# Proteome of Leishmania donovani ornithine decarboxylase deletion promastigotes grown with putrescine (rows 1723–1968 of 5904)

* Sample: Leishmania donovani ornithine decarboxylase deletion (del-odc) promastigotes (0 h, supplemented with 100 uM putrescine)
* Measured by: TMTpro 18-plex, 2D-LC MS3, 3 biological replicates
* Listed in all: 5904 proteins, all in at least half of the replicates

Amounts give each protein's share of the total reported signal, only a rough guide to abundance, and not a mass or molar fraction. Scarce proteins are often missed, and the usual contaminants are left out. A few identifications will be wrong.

* LDBPK_070790 Centrin, putative: 91 ppm
* LDBPK_352190 Uncharacterized protein: 91 ppm
* LDBPK_201490 Uncharacterized protein: 91 ppm
* LDBPK_170940 Uncharacterized protein: 91 ppm
* LDBPK_320260 Protein kinase domain-containing protein: 91 ppm
* LDBPK_270670 Glutaredoxin-like protein: 91 ppm
* LDBPK_181300 Uncharacterized protein: 91 ppm
* LDBPK_281230 Amastin surface glycofamily protein: 91 ppm
* LDBPK_180060 Uncharacterized protein: 91 ppm
* LDBPK_365700 DAO domain-containing protein: 91 ppm
* LDBPK_300050 MATH domain-containing protein: 91 ppm
* LDBPK_354470 Uncharacterized protein: 91 ppm
* LDBPK_271890 Small nuclear ribonucleoprotein protein, putative: 91 ppm
* LDBPK_260980 Uncharacterized protein: 91 ppm
* LDBPK_341800 ATP-dependent RNA helicase: 91 ppm
* LDBPK_260570 Uncharacterized protein: 91 ppm
* LDBPK_366570 Homocysteine S-methyltransferase, putative: 90 ppm
* LDBPK_030940 Uncharacterized protein: 90 ppm
* LDBPK_331020 Uncharacterized protein: 90 ppm
* LDBPK_323370 NADH dehydrogenase subunit NI8M, putative: 90 ppm
* LDBPK_364270 Phosphoglycerate mutase family member 5, putative: 90 ppm
* LDBPK_130560 Lectin, putative: 90 ppm
* LDBPK_211740 Uncharacterized protein: 90 ppm
* LDBPK_020130 Conserved oligomeric Golgi complex subunit 1: 90 ppm
* LDBPK_353590 KH domain-containing protein: 90 ppm
* LDBPK_071080 Uncharacterized protein: 90 ppm
* LDBPK_320620 J domain-containing protein: 90 ppm
* LDBPK_220360 Dynamin_N domain-containing protein: 90 ppm
* LDBPK_310560 ATP-binding cassette protein subfamily D, member 2, putative: 89 ppm
* LDBPK_150200 Cytochrome b5 heme-binding domain-containing protein: 89 ppm
* LDBPK_130860 Uncharacterized protein: 89 ppm
* LDBPK_341470 Uncharacterized protein: 89 ppm
* LDBPK_330600 Uncharacterized protein: 89 ppm
* LDBPK_300080 Mitotic cyclin, putative: 89 ppm
* LDBPK_230660 Uncharacterized protein: 89 ppm
* LDBPK_252140 Protein phosphatase: 89 ppm
* LDBPK_292220 DUF4139 domain-containing protein: 89 ppm
* LDBPK_340130 Adenylate kinase 2: 89 ppm
* LDBPK_120010 Translation_initiation_factor_EIF-2b_alpha_subuni t_putative/GeneDB:LmjF.12.0010: 89 ppm
* LDBPK_302220 Endosomal trafficking protein RME-8, putative: 89 ppm
* LDBPK_323830 Enoyl-CoA hydratase/isomerase family protein, putative: 88 ppm
* LDBPK_221070 Guanine nucleotide-binding protein subunit beta-like protein: 88 ppm
* LDBPK_362300 SAM_MT_RSMB_NOP domain-containing protein: 88 ppm
* LDBPK_151530 Ribonucloprotein: 88 ppm
* LDBPK_352350 Uncharacterized protein: 88 ppm
* LDBPK_212020 Mitochondrial structure specific endonuclease I (SSE-1), putative: 88 ppm
* LDBPK_190340 Calcyphosin: 88 ppm
* LDBPK_050820 Uncharacterized protein: 88 ppm
* LDBPK_261030 2Fe-2S ferredoxin-type domain-containing protein: 88 ppm
* LDBPK_291080 Uncharacterized protein: 87 ppm
* LDBPK_151450 Uncharacterized protein: 87 ppm
* LDBPK_362700 Membrane-bound acid phosphatase: 87 ppm
* LDBPK_161220 60S ribosomal protein L39, putative: 87 ppm
* LDBPK_362000 T-lymphocyte triggering factor, putative: 87 ppm
* LDBPK_366710 Protein transport protein SEC23: 87 ppm
* LDBPK_130870 AMP deaminase, putative: 87 ppm
* LDBPK_252200 KIF-binding protein: 87 ppm
* LDBPK_180580 Peroxisomal enoyl-coa hydratase, putative: 86 ppm
* LDBPK_081040 Phosphoribosylpyrophosphate synthetase: 86 ppm
* LDBPK_090810 Uncharacterized protein: 86 ppm
* LDBPK_180450 Carboxypeptidase: 86 ppm
* LDBPK_030070 Glycerol-3-phosphate acyl transferase: 86 ppm
* LDBPK_111320 Flagellar-associated PapD-like family protein: 86 ppm
* LDBPK_362970 Pre-mRNA splicing factor ATP-dependent RNA helicase, putative: 86 ppm
* LDBPK_341570 EAP30/Vps36 family, putative: 85 ppm
* LDBPK_060220 Uncharacterized protein: 85 ppm
* LDBPK_280090 ATP pyrophosphate-lyase: 85 ppm
* LDBPK_283250 Glucosamine 6-phosphate N-acetyltransferase: 85 ppm
* LDBPK_367020 Replication factor C, subunit 5, putative: 85 ppm
* LDBPK_331720 Uncharacterized protein: 85 ppm
* LDBPK_221460 Uncharacterized protein: 85 ppm
* LDBPK_150870 GDP dissociation inhibitor family protein: 85 ppm
* LDBPK_260860 Heat shock 70 protein-like protein: 85 ppm
* LDBPK_240150 Uncharacterized protein: 84 ppm
* LDBPK_241920 Hypothetical predicted multi-pass transmembrane protein: 84 ppm
* LDBPK_131620 Ras-like small GTPases, putative: 84 ppm
* LDBPK_353060 Glyoxalase I: 84 ppm
* LDBPK_201020 Glutaredoxin, putative: 84 ppm
* LDBPK_290360 Uncharacterized protein: 84 ppm
* LDBPK_180230 60S ribosomal protein L7, putative: 84 ppm
* LDBPK_303700 Uncharacterized protein: 84 ppm
* LDBPK_260420 Cytosolic Fe-S cluster assembly factor NUBP2 homolog: 84 ppm
* LDBPK_310410 Calpain-like cysteine peptidase, putative: 84 ppm
* LDBPK_311700 Uncharacterized protein: 84 ppm
* LDBPK_313000 Nucleoporin (NUP54/57), putative: 84 ppm
* LDBPK_300990 DUF4139 domain-containing protein: 84 ppm
* LDBPK_303610 Cytochrome p450-like protein: 84 ppm
* LDBPK_292230 UDP-glucose:Glycoprotein Glucosyltransferase, putative: 84 ppm
* LDBPK_351100 Kri1_C domain-containing protein: 83 ppm
* LDBPK_061140 Uncharacterized protein: 83 ppm
* LDBPK_071300 Proteasome regulatory non-ATP-ase subunit, putative: 83 ppm
* LDBPK_312660 TerD domain family protein: 83 ppm
* LDBPK_271360 CBF domain-containing protein: 83 ppm
* LDBPK_301360 U3 small nuclear ribonucloprotein (SnRNP), putative: 83 ppm
* LDBPK_300440 Sulfhydryl oxidase: 83 ppm
* LDBPK_280540 Uncharacterized protein: 83 ppm
* LDBPK_367040 EF-hand domain-containing protein: 83 ppm
* LDBPK_200450 Nudix hydrolase domain-containing protein: 83 ppm
* LDBPK_080810 Uncharacterized protein: 83 ppm
* LDBPK_340690 ATP-binding cassette protein subfamily C, member 8, putative: 83 ppm
* LDBPK_291820 Uncharacterized protein: 83 ppm
* LDBPK_231500 Uncharacterized protein: 83 ppm
* LDBPK_363390 Uncharacterized protein: 82 ppm
* LDBPK_250270 Uncharacterized protein: 82 ppm
* LDBPK_141260 Poly(A) polymerase: 82 ppm
* LDBPK_323430 Cytoplasmic dynein 2 light intermediate chain 1: 81 ppm
* LDBPK_291230 Tryparedoxin-like protein: 81 ppm
* LDBPK_280310 Ribonuclease II-like protein, putative: 81 ppm
* LDBPK_344120 H/ACA ribonucleoprotein complex subunit: 81 ppm
* LDBPK_101220 Uncharacterized protein: 81 ppm
* LDBPK_210230 Uncharacterized protein: 81 ppm
* LDBPK_250130 Elongation factor, putative: 81 ppm
* LDBPK_110700 Ankyrin repeats (3 copies) family protein: 81 ppm
* LDBPK_171010 PlsC domain-containing protein: 81 ppm
* LDBPK_050970 3-mercaptopyruvate sulfurtransferase: 81 ppm
* LDBPK_241810 GCV_T domain-containing protein: 81 ppm
* LDBPK_330770 60S ribosomal protein L6, putative: 81 ppm
* LDBPK_220800 Guanine nucleotide-binding protein subunit beta-like protein: 81 ppm
* LDBPK_191500 Uncharacterized protein: 81 ppm
* LDBPK_300610 Uncharacterized protein: 81 ppm
* LDBPK_180620 ATP-dependent zinc metallopeptidase, putative: 81 ppm
* LDBPK_272140 Ribosomal protein L11, putative: 81 ppm
* LDBPK_100980 Uncharacterized protein: 81 ppm
* LDBPK_170140 Receptor-type adenylate cyclase b: 81 ppm
* LDBPK_280040 Uncharacterized protein: 81 ppm
* LDBPK_300720 Nuclear movement protein, putative: 80 ppm
* LDBPK_310620 C-5 sterol desaturase, putative: 80 ppm
* LDBPK_363030 Abnormal spindle-like microcephaly-associated protein ASH domain-containing protein: 80 ppm
* LDBPK_090800 Acyl-CoA binding protein, putative: 80 ppm
* LDBPK_352820 Uncharacterized protein: 80 ppm
* LDBPK_340860 Uncharacterized protein: 80 ppm
* LDBPK_230600 5'-3' exonuclease XRNC, putative: 80 ppm
* LDBPK_044330 HRDC domain-containing protein: 80 ppm
* LDBPK_320900 RRM domain-containing protein: 80 ppm
* LDBPK_291940 Omp85 domain-containing protein: 80 ppm
* LDBPK_292790 Uncharacterized protein: 80 ppm
* LDBPK_332370 Uncharacterized protein: 80 ppm
* LDBPK_220520 Guide RNA associated protein, GAP2, putative: 80 ppm
* LDBPK_250920 Large ribosomal subunit protein uL23m: 80 ppm
* LDBPK_362840 Uncharacterized protein: 80 ppm
* LDBPK_366000 TRUD domain-containing protein: 80 ppm
* LDBPK_341610 Uncharacterized protein: 80 ppm
* LDBPK_130080 Mitochondrial DNA polymerase I protein B, putative: 79 ppm
* LDBPK_320720 Ribosomal_S4 domain-containing protein: 79 ppm
* LDBPK_040260 Uncharacterized protein: 79 ppm
* LDBPK_342220 SEC7 domain-containing protein: 79 ppm
* LDBPK_231170 Uncharacterized protein: 79 ppm
* LDBPK_071260 Fatty acid desaturase, putative: 79 ppm
* LDBPK_311670 MYND-type domain-containing protein: 79 ppm
* LDBPK_280590 VPS37 C-terminal domain-containing protein: 79 ppm
* LDBPK_191450 PAP-associated domain-containing protein: 79 ppm
* LDBPK_292980 Uncharacterized protein: 79 ppm
* LDBPK_331010 Nicotinate phosphoribosyltransferase: 79 ppm
* LDBPK_364660 Uncharacterized protein: 79 ppm
* LDBPK_282710 R3H domain-containing protein: 79 ppm
* LDBPK_352490 FAA_hydrolase domain-containing protein: 78 ppm
* LDBPK_366100 Kinetoplast-associated protein, putative: 78 ppm
* LDBPK_340570 Leucine rich repeat protein, putative: 78 ppm
* LDBPK_261860 Uncharacterized protein: 78 ppm
* LDBPK_321020 Calpain-like cysteine peptidase, putative: 78 ppm
* LDBPK_361340 Uncharacterized protein: 78 ppm
* LDBPK_221230 Protein MAK16 homolog: 78 ppm
* LDBPK_211450 Thymidine kinase: 78 ppm
* LDBPK_100790 Uncharacterized protein: 78 ppm
* LDBPK_302260 Zinc-finger protein, conserved: 78 ppm
* LDBPK_050150 Leucine Rich repeat family protein: 78 ppm
* LDBPK_260700 Uncharacterized protein: 78 ppm
* LDBPK_331580 Ubiquitin-like domain-containing protein: 78 ppm
* LDBPK_300830 Mitochondrial oligo_U binding protein TBRGG1, putative: 77 ppm
* LDBPK_310710 C2 domain-containing protein: 77 ppm
* LDBPK_070270 SEC7 domain-containing protein: 77 ppm
* LDBPK_130540 Palmitoyltransferase: 77 ppm
* LDBPK_191420 Cation transporter, putative: 77 ppm
* LDBPK_051030 Uncharacterized protein: 77 ppm
* LDBPK_140400 Uncharacterized protein: 77 ppm
* LDBPK_051060 ATPase, putative: 77 ppm
* LDBPK_291390 Uncharacterized protein: 77 ppm
* LDBPK_360390 ER membrane protein complex subunit 3: 77 ppm
* LDBPK_070360 CDP-diacylglycerol--glycerol-3-phosphate 3-phosphatidyltransferase: 77 ppm
* LDBPK_290780 U3 small nucleolar ribonucleoprotein protein MPP10, putative: 77 ppm
* LDBPK_360600 Cell division related protein kinase 2: 77 ppm
* LDBPK_323240 Roc domain-containing protein: 77 ppm
* LDBPK_331430 60S ribosome subunit biogenesis protein NIP7 homolog: 76 ppm
* LDBPK_200940 Transmembrane protein, conserved: 76 ppm
* LDBPK_332280 Uncharacterized protein: 76 ppm
* LDBPK_291700 UBA domain-containing protein: 76 ppm
* LDBPK_130670 Protein kinase, putative: 76 ppm
* LDBPK_363270 Uncharacterized protein: 76 ppm
* LDBPK_340960 Uncharacterized protein: 76 ppm
* LDBPK_360870 Uncharacterized protein: 75 ppm
* LDBPK_201130 Uncharacterized protein: 75 ppm
* LDBPK_321160 Exportin 1, putative: 75 ppm
* LDBPK_301130 Succinate dehydrogenase assembly factor 2, mitochondrial: 75 ppm
* LDBPK_342840 Rhodanese domain-containing protein: 75 ppm
* LDBPK_220610 SUI1 domain-containing protein: 75 ppm
* LDBPK_191260 RNA binding protein, putative: 75 ppm
* LDBPK_071090 DUF3437 domain-containing protein: 75 ppm
* LDBPK_360370 Nucleolar protein 10: 75 ppm
* LDBPK_180830 Guanine nucleotide-binding protein subunit beta-like protein: 75 ppm
* LDBPK_333400 Uncharacterized protein: 75 ppm
* LDBPK_342200 DNAj-like protein: 75 ppm
* LDBPK_131050 Uncharacterized protein: 75 ppm
* LDBPK_363910 NADH dehydrogenase [ubiquinone] 1 alpha subcomplex assembly factor 3: 75 ppm
* LDBPK_221100 Uncharacterized protein: 75 ppm
* LDBPK_341770 Regulator of chromosome condensation (RCC1) repeat family protein: 75 ppm
* LDBPK_302820 Uncharacterized protein: 75 ppm
* LDBPK_365950 CUE domain-containing protein: 75 ppm
* LDBPK_060900 Uncharacterized protein: 75 ppm
* LDBPK_340580 Uncharacterized protein: 75 ppm
* LDBPK_313240 200 kDa antigen p200: 75 ppm
* LDBPK_010470 Alpha/beta-hydrolase-like protein: 75 ppm
* LDBPK_352950 Uncharacterized protein: 74 ppm
* LDBPK_322200 CTP_transf_like domain-containing protein: 74 ppm
* LDBPK_351340 Thioredoxin domain-containing protein: 74 ppm
* LDBPK_270310 Methylmalonyl-CoA mutase: 74 ppm
* LDBPK_242380 Cullin-like protein-like protein: 74 ppm
* LDBPK_160730 Ubiquitin hydrolase, putative: 74 ppm
* LDBPK_170540 Uncharacterized protein: 74 ppm
* LDBPK_160420 Uncharacterized protein: 74 ppm
* LDBPK_342130 Coiled-coil domain-containing protein 6: 74 ppm
* LDBPK_323150 Uncharacterized protein: 74 ppm
* LDBPK_302750 Uncharacterized protein: 74 ppm
* LDBPK_150700 Rix1 complex component involved in 60S ribosome maturation, putative: 73 ppm
* LDBPK_090660 Glucosidase II beta subunit-like family protein: 73 ppm
* LDBPK_262280 Uncharacterized protein: 73 ppm
* LDBPK_140210 DUF4201 domain-containing protein: 73 ppm
* LDBPK_342880 Cytochrome b5 heme-binding domain-containing protein: 73 ppm
* LDBPK_366950 SAS-6_N domain-containing protein: 73 ppm
* LDBPK_100850 Uncharacterized protein: 73 ppm
* LDBPK_366180 Kinetoplast DNA-associated protein, putative: 73 ppm
* LDBPK_260410 Pseudouridylate synthase-like protein: 73 ppm
* LDBPK_044300 AAA domain family protein: 73 ppm
* LDBPK_080580 Uncharacterized protein: 73 ppm
* LDBPK_364210 Uncharacterized protein: 73 ppm
* LDBPK_201660 Soluble n-ethylmaleimide sensitive factor, putative: 73 ppm
* LDBPK_360640 Sec14, cytosolic factor: 73 ppm
* LDBPK_041240 Uncharacterized protein: 73 ppm
* LDBPK_030120 Acetyltransferase, putative: 73 ppm
* LDBPK_351570 Methyltransferase domain/ubiE/COQ5 methyltransferase family, putative: 73 ppm
* LDBPK_331940 Small GTP-binding protein Rab18, putative: 73 ppm
* LDBPK_161180 WW domain-containing protein: 73 ppm
* LDBPK_282210 Threonylcarbamoyl-AMP synthase: 73 ppm
* LDBPK_240250 Uncharacterized protein: 73 ppm
* LDBPK_230230 ATP-binding cassette protein subfamily C, member 1, putative: 73 ppm
* LDBPK_241140 Uncharacterized protein: 72 ppm
* LDBPK_242410 Mitogen-activated protein kinase: 72 ppm